**ALG13 UDP-N-acetylglucosamine transferase subunit ALG13 in Homo sapiens**

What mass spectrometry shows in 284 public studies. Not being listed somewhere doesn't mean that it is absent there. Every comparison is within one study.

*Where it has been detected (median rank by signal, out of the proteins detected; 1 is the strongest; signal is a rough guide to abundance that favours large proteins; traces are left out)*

temporal cortex	#390 of 5300 (1 study)
vertebra bone marrow	#1100 of 5400 (1 study)
pelvis bone marrow	#1500 of 5500 (1 study)
skin organoid epidermis	#1800 of 7100 (1 study)
iPSC-derived macrophages	#2100 of 9100 (1 study)
exocrine pancreas	#1700 of 5800 (2 studies, 1700 to 1800)
pancreas	#1800 of 5400 (2 studies, 520 to 3000)
intestinal epithelial cell monolayers	#2100 of 5500 (1 study)
oocytes	#1300 of 1900 (1 study)
iPSC-derived midbrain progenitor cells	#2400 of 6700 (1 study)
colon goblet cells	#2400 of 6800 (1 study)
skin fibroblasts	#2600 of 7300 (2 studies, 880 to 4300)
skin tumor	#2500 of 6500 (1 study)
enteroids	#2500 of 6300 (1 study)
Kasumi-1 cells	#1700 of 3000 (1 study)
germinal vesicle oocytes	#2500 of 6000 (1 study)
exocrine pancreas parenchyma	#2500 of 5900 (1 study)
pancreatic stroma	#2400 of 5300 (1 study)
melanoma	#2800 of 7400 (2 studies, 2300 to 3300)
A549 cells (Homo sapiens with Severe acute respiratory syndrome coronavirus 2)	#2300 of 4500 (1 study)
skeletal muscle fibers	#1900 of 3200 (1 study)
stem cell-derived islets	#2300 of 4700 (1 study)
cervical squamous cell carcinoma cells	#2700 of 6300 (1 study)
SCaBER cells	#2600 of 5400 (1 study)
pancreatic islets	#2900 of 6900 (1 study)
lymphoma cell lines	#3400 of 9100 (1 study)
IMR-90 cells	#3100 of 7500 (1 study)
sperm	#2900 of 6800 (2 studies, 2500 to 3300)
prostate cancer cells	#3300 of 8400 (2 studies, 2300 to 4300)
transplanted colon organoids	#3000 of 6700 (1 study)
MCF7-TR cells	#2000 of 3100 (1 study)
A549-ACE2 cells	#2800 of 5700 (1 study)
MCF7 cells	#3100 of 6900 (15 studies, middle half 2100 to 3800)
colon mucosa	#2400 of 4200 (1 study)
hepatic progenitor cells	#2200 of 3400 (1 study)
HT-1080 cells	#2600 of 4600 (2 studies, 2400 to 2700)
A549 cells (Homo sapiens with Influenza B virus)	#2800 of 5300 (1 study)
hepatocytes	#2600 of 4800 (2 studies, 2500 to 2800)
MDA-MB-415 cells	#2400 of 4000 (1 study)
Flp-In 293 cells	#3400 of 7700 (1 study)
skull bone marrow	#2500 of 4300 (1 study)
Ramos cells	#3100 of 6600 (1 study)
BT-20 cells	#2400 of 4000 (1 study)
GAMG cells	#3300 of 7400 (1 study)
colorectal tumor	#3900 of 10000 (1 study)
OPM-2 cells	#3600 of 8100 (1 study)
HaCaT cells	#3600 of 8400 (3 studies, 3500 to 4900)
SNU-423 cells	#3200 of 6600 (1 study)
stem cell-derived cerebral organoids	#3000 of 5600 (1 study)
kidney	#2700 of 4500 (1 study)
induced hepatocytes	#3200 of 5900 (1 study)
A549-ACE2 cells (Homo sapiens with Severe acute respiratory syndrome-related coronavirus)	#3100 of 5700 (1 study)
NCI-H1568 cells	#3500 of 7200 (1 study)
prostate cancer organoids	#3500 of 7100 (1 study)
peripheral blood mononuclear cells	#3400 of 6600 (1 study)
LNCaP cells	#3400 of 6600 (3 studies, 2900 to 5200)
UM-UC-3 cells	#3000 of 5200 (1 study)
MDA-MB-468 cells	#4400 of 11000 (1 study)
subcutaneous adipose tissue	#2900 of 4800 (2 studies, 2400 to 3500)
liver	#3200 of 5600 (4 studies, 450 to 5200)
SW480 cells	#3900 of 8200 (4 studies, 340 to 5300)
interventricular septum	#3200 of 5400 (1 study)
LS1034 cells	#3800 of 7900 (1 study)
SW1990 cells	#3600 of 7000 (1 study)
primary hepatocytes	#3200 of 5400 (2 studies, 3000 to 3300)
THP-1 cells	#3100 of 5100 (2 studies, 2400 to 3800)
HCT116 cells	#3500 of 6500 (10 studies, middle half 2400 to 4800)
SD-1 cells	#3300 of 5700 (1 study)
A549-ACE2 cells (Homo sapiens with Severe acute respiratory syndrome coronavirus 2)	#3200 of 5400 (2 studies, 2800 to 3600)
HEK293T cells	#3700 of 7100 (16 studies, middle half 3200 to 4700)
Hep3B2.1-7 cells	#3600 of 6600 (1 study)
PANC-1 cells	#3800 of 7200 (4 studies, 2100 to 4000)
LS174T cells	#3500 of 6000 (1 study)
EA.hy926 cells	#4000 of 7900 (2 studies, 3700 to 4300)
embryoid bodies	#4400 of 9500 (1 study)
MelJuSo cells	#3700 of 6700 (1 study)
PC-3 cells	#3900 of 7500 (5 studies, 3400 to 5900)
GP2d cells	#3600 of 6200 (1 study)
T47D cells	#3400 of 5300 (2 studies, 2500 to 4200)
KCNR cells	#4300 of 8700 (1 study)
HaCaT cells (Homo sapiens with Human alphaherpesvirus 1)	#3500 of 5800 (1 study)
K562 cells	#3800 of 6500 (8 studies, middle half 3000 to 4800)
SK-N-SH cells (Homo sapiens with Severe acute respiratory syndrome coronavirus 2)	#3200 of 4600 (1 study)
KBM-7 cells	#4100 of 7500 (1 study)
NCI-H1975 cells	#4200 of 7900 (1 study)
bone marrow plasma cells	#3300 of 4900 (2 studies, 2500 to 4100)
Mast97 cells	#4400 of 8700 (1 study)
A549 cells	#4100 of 7500 (11 studies, middle half 3500 to 4300)
adrenal gland	#4000 of 6900 (2 studies, 3900 to 4000)
HFFF2 cells	#3900 of 6700 (1 study)
HEK293 cells	#4100 of 7400 (20 studies, middle half 3400 to 5200)
MAST109 cells	#4500 of 8700 (1 study)
Caco-2 cells (Homo sapiens with Severe acute respiratory syndrome coronavirus 2)	#3800 of 6100 (2 studies, 3200 to 4300)
HT-29 cells	#4700 of 9400 (2 studies, 3800 to 5600)
HEK293T cells (Homo sapiens with Severe acute respiratory syndrome coronavirus 2)	#3500 of 5200 (1 study)
monocyte-derived macrophages	#3800 of 6200 (2 studies, 3700 to 4000)
granulosa cells	#3700 of 5700 (1 study)
A375 cells	#3800 of 6200 (6 studies, 1400 to 5200)
MEL202 R625G-DEG cells	#4300 of 7900 (1 study)
Caco-2 cells	#4200 of 7400 (1 study)
induced pluripotent stem cells	#4300 of 7800 (7 studies, 3800 to 5200)
RCC4 cells	#3900 of 6300 (1 study)
hTERT RPE-1 cells	#3900 of 6100 (2 studies, 2100 to 5600)
A431 cells	#4400 of 8000 (2 studies, 4300 to 4500)
SH-SY5Y cells	#4600 of 8700 (7 studies, 3800 to 6300)
HAP1 cells	#4200 of 7200 (7 studies, 3400 to 5900)
lung	#4900 of 9800 (2 studies, 3900 to 5900)
mesenchymal stem cells	#4300 of 7500 (1 study)
induced neurons	#4300 of 7600 (3 studies, 4200 to 5800)
SW620 cells	#4300 of 7300 (2 studies, 4200 to 4400)
ovarian tumor	#4700 of 8900 (1 study)
bronchial epithelial cells (Homo sapiens with Severe acute respiratory syndrome-related coronavirus)	#3700 of 5400 (1 study)
soleus muscle	#3800 of 5800 (1 study)
cancer cell lines	#4100 of 6600 (1 study)
LNCaP AI cells	#4200 of 6700 (1 study)
PSN1 cells	#4800 of 8900 (1 study)
AsPC-1 cells	#4200 of 6700 (1 study)
RPMI-8226 cells	#4000 of 6200 (2 studies, 3300 to 4700)
astrocytes (Homo sapiens with Severe acute respiratory syndrome coronavirus 2)	#3800 of 5600 (1 study)
bronchial epithelial cells (Homo sapiens with Severe acute respiratory syndrome coronavirus 2)	#3700 of 5400 (1 study)
MM.1S cells	#4200 of 6800 (3 studies, 2400 to 5500)
MCF10A cells	#4400 of 7300 (4 studies, 3200 to 4800)
A549 cells (Homo sapiens with Influenza A virus)	#4700 of 8600 (3 studies, 3300 to 5200)
breast tumor	#3900 of 5700 (2 studies, 3100 to 4700)
SNU-C5 cells	#4600 of 8000 (1 study)
HFFF-TERT fibroblasts (Homo sapiens with Vaccinia virus)	#4400 of 7200 (1 study)
SNU-C5 cells (Homo sapiens with Escherichia coli)	#5000 of 9100 (1 study)
HepG2 cells	#4600 of 7800 (7 studies, 3000 to 5300)
AML cells	#4300 of 6600 (1 study)
Calu-3 cells	#4500 of 7400 (1 study)
SEM cells	#4800 of 8100 (1 study)
Jurkat cells	#4600 of 7600 (6 studies, 3800 to 5300)
HFFF2 cells (Homo sapiens with Human betaherpesvirus 5)	#4400 of 6800 (1 study)
H1299 cells	#4600 of 7500 (2 studies)
U937 cells	#4300 of 6400 (1 study)
PEO1 cells	#4200 of 6300 (1 study)
QBI-293 cells	#4500 of 7000 (1 study)
CD4+ T cells	#4700 of 7700 (2 studies, 4500 to 4900)
MDA-MB-231 cells	#4300 of 6300 (4 studies, 1800 to 5300)
H460 cells	#4300 of 6500 (1 study)
colon organoids	#4600 of 7500 (1 study)
Calu-3 cells (Homo sapiens with Severe acute respiratory syndrome coronavirus 2)	#4600 of 7400 (1 study)
OV231 cells	#4600 of 7200 (1 study)
cancer-associated fibroblasts	#4400 of 6400 (1 study)
NCI-H2030 cells	#4300 of 6200 (1 study)
pericytes (Homo sapiens with Severe acute respiratory syndrome coronavirus 2)	#4400 of 6500 (1 study)
U-87 MG cells	#4700 of 7400 (1 study)
BE(2)-C cells	#4700 of 7400 (1 study)
N/TERT-1 keratinocytes	#4600 of 6900 (1 study)
HFFF-TERT fibroblasts	#4600 of 7000 (1 study)
KYSE-270 cells	#5000 of 8300 (1 study)
A673 cells	#4400 of 6300 (1 study)
EBC-1 cells	#4600 of 7100 (1 study)
trophectoderm-like cells	#5200 of 8600 (1 study)
SK-MEL-2 cells	#5000 of 8000 (1 study)
pericytes	#4500 of 6500 (1 study)
A2780 cells	#4800 of 7300 (1 study)
fibroblasts	#4800 of 7200 (2 studies, 4500 to 5100)
Huh7 cells	#4900 of 7500 (4 studies, 470 to 6500)
fibroblasts (Homo sapiens with Human betaherpesvirus 5)	#4700 of 6900 (1 study)
TT cells	#5100 of 8100 (1 study)
MIA PaCa-2 cells	#4900 of 7400 (2 studies, 4200 to 5600)
cultured cancer cells	#5200 of 8300 (1 study)
embryonic stem cells	#5400 of 9000 (3 studies, 4300 to 6300)
MCF7 and T47D cells	#4900 of 7400 (1 study)
SW1463 cells	#5300 of 8600 (1 study)
293T cells	#5000 of 7600 (1 study)
HMC3 cells	#5200 of 8100 (2 studies, 5100 to 5300)
NCI-H929 cells	#5400 of 8500 (1 study)
U2OS cells	#5400 of 8700 (1 study)
LS180 cells	#6100 of 11000 (1 study)
BT-549 cells	#4900 of 7000 (1 study)
293T cells (Homo sapiens with Severe acute respiratory syndrome coronavirus 2)	#5100 of 7600 (1 study)
LPS141 cells	#5300 of 8200 (1 study)
SK-MEL-28 cells	#6100 of 11000 (1 study)
MV4-11 cells	#5300 of 8100 (2 studies, 4600 to 6100)
BLM cells	#5200 of 7700 (1 study)
foreskin fibroblasts	#5700 of 9000 (1 study)
Huh7 cells (Homo sapiens with Severe acute respiratory syndrome coronavirus 2)	#5200 of 7600 (1 study)
iPSC-derived retinal pigment epithelium	#5200 of 7600 (1 study)
OCI-Ly1 cells	#5400 of 7900 (1 study)
HUVEC	#5800 of 8900 (2 studies, 5700 to 5900)
head and neck squamous cell carcinoma tumor	#5900 of 9200 (1 study)
1321N1 cells	#6400 of 11000 (1 study)
HEK293 Flp-In cells	#5800 of 8400 (1 study)
T-REx-293 cells	#6000 of 8900 (1 study)
JJN-3 cells	#5800 of 8400 (1 study)
aortic endothelial cells	#5900 of 8600 (1 study)
D283 Med cells	#6400 of 9600 (1 study)
Merkel cell carcinoma xenograft tumor (Homo sapiens with Mus musculus)	#6900 of 11000 (1 study)
iPSC-derived cardiomyocytes	#7100 of 11000 (1 study)

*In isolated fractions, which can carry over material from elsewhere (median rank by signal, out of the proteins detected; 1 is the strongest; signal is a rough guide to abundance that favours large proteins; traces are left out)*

HEK293T cells, REEP5-positive ER membrane vesicles	#520 of 3700 (1 study)
metastatic melanoma tissue, extracellular vesicles	#1600 of 6000 (1 study)

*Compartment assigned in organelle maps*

endoplasmic reticulum	HEK293 cells, SGBS adipocytes
cytosol (UniProt gives endoplasmic reticulum)	NCI-H1568 cells
cytoplasmic ribonucleoprotein granule (UniProt gives endoplasmic reticulum)	HEK293 cells
cytosol, including cytoskeleton (UniProt gives endoplasmic reticulum)	NCI-H322 cells

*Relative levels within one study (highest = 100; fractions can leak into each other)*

LCC2 cells 100, MCF7 cells 100, SK-BR-3 cells 72, HCC1954 cells 59, down to HCC1187 cells 48
MCF7 cells 100, BT-20 cells 76, T47D cells 74, HCC1419 cells 73, down to HCC1143 cells 46
hepatocytes 100, Kupffer cells 33, liver sinusoidal endothelial cells 19, hepatic stellate cells 9
embryonic stem cells 100, embryoid bodies 61, foreskin fibroblasts 56
697 cells 100, NALM-16 cells 78, RPMI-8402 cells 69, MOLT-14 cells 69, down to TALL-104 cells 16
MCF7 cells 100, NCI-H1975 cells 71, NCI-H2030 cells 62, A431 cells 59, down to SK-MEL-147 cells 28
fractions of HEK293T cells: REEP5-positive ER membrane vesicles 100, microsomes 14, whole 5

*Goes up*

osteogenic induction for 14 days vs growth medium (day 0), mock control cells [human ASC/TERT1 adipose-derived mesenchymal stem cells carrying an empty vector]: 1.8-fold (n=3)
EBV infection (2 days) vs uninfected [primary B cells isolated from human peripheral blood and cultured]: 1.6-fold (n=3)
EBV infection (4 days) vs uninfected [primary B cells isolated from human peripheral blood and cultured]: 1.5-fold (n=3)
EBV infection (7 days) vs uninfected [primary B cells isolated from human peripheral blood and cultured]: 1.7-fold (n=3)
EBV infection (14 days) vs uninfected [primary B cells isolated from human peripheral blood and cultured]: 1.8-fold (n=3)
EBV infection (28 days) vs uninfected [primary B cells isolated from human peripheral blood and cultured]: 1.7-fold (n=3)
chronic heat stress 39 °C for 1 day vs 37 °C, wild type [human HEK293T cells]: 1.6-fold (n=3)
narciclasine (24 h) vs DMSO [human HMC3 microglial cells]: 1.6-fold (n=3)
induced hepatocytes vs iPSCs, both control [induced hepatocytes differentiated from human iPSCs in culture vs human induced pluripotent stem cells]: 1.7-fold (n=5)
Ngn2-induced neurons (18 days) vs hiPSCs [human hiPSC-derived Ngn2-induced neurons vs human hiPSCs]: 2.6-fold (n=2)
day 7 of neuronal induction vs undifferentiated iPSCs [human iPSC-derived cells carrying doxycycline-inducible NGN2, cultured feeder-free]: 1.8-fold (n=3)
day 14 of neuronal induction vs undifferentiated iPSCs [human iPSC-derived cells carrying doxycycline-inducible NGN2, cultured feeder-free]: 1.9-fold (n=3)
day 4 of differentiation vs day 0 iPSCs [human Ff-I01 iPSCs differentiated into hepatocyte-like cells in 2D culture]: 2.1-fold (n=2)
day 7 of differentiation vs day 0 iPSCs [human Ff-I01 iPSCs differentiated into hepatocyte-like cells in 2D culture]: 2.5-fold (n=3)
day 9 of differentiation vs day 0 iPSCs [human Ff-I01 iPSCs differentiated into hepatocyte-like cells in 2D culture]: 2.1-fold (n=3)
day 11 of differentiation vs day 0 iPSCs [human Ff-I01 iPSCs differentiated into hepatocyte-like cells in 2D culture]: 2.3-fold (n=3); this study has 3 more such comparisons
basal-out suspension culture vs Matrigel culture, both in differentiation medium for 6 days [human jejunal enteroids derived from adult stem cells]: 2.4-fold (n=4)
CTL019 CAR-T cells (3 days) vs no CAR-T cells, non-targeting control [human JeKo-1 mantle cell lymphoma cells with CRISPR activation]: 1.5-fold (n=3)
chronic BRAF-inhibitor resistant vs parental, both DMSO-treated [human K029A melanoma cells]: 1.6-fold (n=3)
imatinib-resistant ImR vs parental K562, both drug-free [human K562 chronic myeloid leukemia cells and their imatinib-resistant derivative ImR]: 1.6-fold (n=4)
LNCaP prostate cancer cells vs benign RWPE-1 cells, both in MEM [human LNCaP prostate cancer cells vs human RWPE-1 benign prostate epithelial cells]: 1.7-fold (n=3)
10 nM R1881 vs ethanol vehicle [human LNCaP cells grown in charcoal-stripped serum medium]: 1.5-fold (n=3)
STARD7 shRNA knockdown vs control shRNA [human MCF7 breast cancer cells]: 1.8-fold (n=3)
cisplatin-resistant vs cisplatin-sensitive [human MDA-MB-231 triple-negative breast cancer cells]: 1.9-fold (n=3)
sotorasib plus JWJ-01-306 vs sotorasib alone (3 days) [human pancreatic ductal adenocarcinoma cells]: 1.7-fold (n=3)
day 59 duct-like organoids vs day 13 pancreatic progenitors [pancreatic cells differentiated in vitro from human embryonic stem cell line HUES8]: 1.7-fold (n=3)
palbociclib alone (enlarged) vs palbociclib plus Torin1 for 6 days [human RPE1 cells arrested in G1 with palbociclib]: 1.5-fold (n=3)
10-fold excess cysteine vs complete medium (24 h) [human SKBR3 cells]: 2-fold (n=3)

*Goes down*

22Rv1 prostate cancer cells vs benign RWPE-1 cells, both in MEM [human 22Rv1 prostate cancer cells vs human RWPE-1 benign prostate epithelial cells]: 2.7-fold (n=3)
cortical organoids (IDMA medium) vs undifferentiated iPSCs [10-week cortical organoids differentiated from human induced pluripotent stem cells vs human induced pluripotent stem cells (UCLiOO017-A-1 line)]: 4.3-fold (n=3)
embryoid body differentiation vs undifferentiated stem cells [embryoid bodies differentiated from human HS980 embryonic stem cells vs human HS980 embryonic stem cells]: 1.7-fold (n=3)
hypoxia (1% O2, 1 week) vs normoxia (21% O2) [human HEK293 wild-type cells]: 1.5-fold (n=3)
NDUFS2 knockout vs wild type [human HEK293T cells]: 1.9-fold (n=3)
TIMMDC1 knockout vs wild type [human HEK293T cells]: 1.6-fold (n=3)
ATP5PD knockout vs wild type [human HEK293T cells]: 1.5-fold (n=3)
miR-34a vs negative control siRNA [human HEK293T cells]: 1.5-fold (n=5)
abasic-modified miR-34a vs negative control siRNA [human HEK293T cells]: 1.5-fold (n=5)
HNF4A DNA-binding domain deletion vs wild type, at day 9 [hepatic progenitor cells (day 9 of differentiation) derived from human embryonic stem cells]: 1.6-fold (n=4)
day 1 vs day 0 of neuronal differentiation [H9 human embryonic stem cells differentiating into induced neurons by NGN2 induction]: 1.7-fold (n=2)
day 2 vs day 0 of neuronal differentiation [H9 human embryonic stem cells differentiating into induced neurons by NGN2 induction]: 2.2-fold (n=2)
day 4 vs day 0 of neuronal differentiation [H9 human embryonic stem cells differentiating into induced neurons by NGN2 induction]: 2.2-fold (n=2)
day 6 vs day 0 of neuronal differentiation [H9 human embryonic stem cells differentiating into induced neurons by NGN2 induction]: 2.4-fold (n=2); this study has 3 more such comparisons
day 17 of differentiation vs day 0 [human induced pluripotent stem cells differentiated into keratinocytes in culture]: 1.7-fold (n=5)
100 nM CG-428 (2 h) vs DMSO [human KM-12 colorectal cancer cells]: 1.9-fold (n=3)
co-culture with neural progenitor cells vs spheroids alone [human MCF-7 breast cancer cells FACS-sorted from 3D spheroids]: 1.5-fold (n=4)
500 nM brequinar (24 h) vs DMSO [human PaTu-8902 pancreatic cancer cells]: 1.3-fold (n=3)
5 uM brequinar (24 h) vs DMSO [human PaTu-8902 pancreatic cancer cells]: 1.5-fold (n=3)
compound T (48 h) vs DMSO [human PC3 cells]: 1.6-fold (n=3)
KSFM vs MEM culture medium in RWPE-1 cells [human RWPE-1 benign prostate epithelial cells]: 1.8-fold (n=3)
SW620 vs SW480 cells [human SW620 colorectal adenocarcinoma cells vs human SW480 colorectal adenocarcinoma cells]: 1.4-fold (n=3)

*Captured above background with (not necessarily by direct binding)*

RAF1 catalytic domain-TurboID vs GFP-TurboID, both amino acid starved for 30 min [streptavidin pull-downs of biotinylated proteins from human cells with doxycycline-inducible TurboID fusions]: 2-fold (n=3)
BirA-ADAR1 p150 EAA mutant vs BirA-GFP, both poly(I:C) treated [BioID proximity-labeling pull-downs from human Flp-In T-REx 293 cells]: quantified only in p150 EAA poly(I:C) (n=3)
PSMA4-miniTurbo pull-down vs miniTurbo-only control pull-down, both untreated [streptavidin pull-downs of biotinylated proteins from human HEK293 (Flp-In T-REx) cells expressing PSMA4-miniTurbo vs streptavidin pull-downs of biotinylated proteins from human HEK293 (Flp-In T-REx) cells expressing miniTurbo alone]: 2.1-fold (n=4)
GFP-NRBP1 pull-down vs wild-type cells (no GFP), untreated [anti-GFP pull-downs from human HEK293 cells]: 2.2-fold (n=5, technical repeats)
GFP-NRBP1 pull-down vs wild-type cells (no GFP), both treated with 0.5 M sorbitol for 30 min [anti-GFP pull-downs from human HEK293 cells]: 2.6-fold (n=5, technical repeats)
Halo-SAP25 del110-119 pull-down vs Halo alone [Halo-tag affinity purifications from transiently transfected human 293T cells]: quantified only in SAP25 del110-119 (n=3)
GFP-TRIB3 pull-down vs GFP alone [anti-GFP pull-downs from human HEK293T cells transiently expressing GFP-fusion proteins]: quantified only in TRIB3 WT (n=3)
GFP-TRIB3 N-terminal deletion pull-down vs GFP alone [anti-GFP pull-downs from human HEK293T cells transiently expressing GFP-fusion proteins]: quantified only in TRIB3 dN (n=3)
GFP-TRIB3 C-terminal deletion pull-down vs GFP alone [anti-GFP pull-downs from human HEK293T cells transiently expressing GFP-fusion proteins]: quantified only in TRIB3 dC (n=3)
MBD3-3xFLAG pull-down vs untagged control pull-down [anti-FLAG pull-downs from nuclear extract of human induced pluripotent stem cells]: 2.9-fold (n=3)

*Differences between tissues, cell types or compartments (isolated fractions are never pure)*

foreskin fibroblasts vs HS980 embryonic stem cells [Homo sapiens]: 1.8-fold lower (n=3)
microsomes vs cell lysate [human HEK293T cells expressing cleavable epitope-tagged REEP5]: 2.6-fold higher (n=3)
hepatic stellate cells vs hepatocytes [Homo sapiens]: 11-fold lower (n=3)
liver sinusoidal endothelial cells vs hepatocytes [Homo sapiens]: 5.2-fold lower (n=3)
islets vs exocrine tissue, non-pregnant [Homo sapiens]: 1.9-fold lower (n=6)

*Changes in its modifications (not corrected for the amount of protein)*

S443 phosphorylation (Q9NP73): 4 days vs 0 min of differentiation [human pluripotent stem cells differentiating into cerebral organoids]: 1.4-fold higher (n=4)
S443 phosphorylation (Q9NP73): 8 days vs 0 min of differentiation [human pluripotent stem cells differentiating into cerebral organoids]: 1.6-fold higher (n=4)
Y211 phosphotyrosine (Q9NP73): pirtobrutinib vs DMSO in BTK L528W cells [human TMD8 lymphoma cells expressing BTK]: 5.6-fold lower (n=3)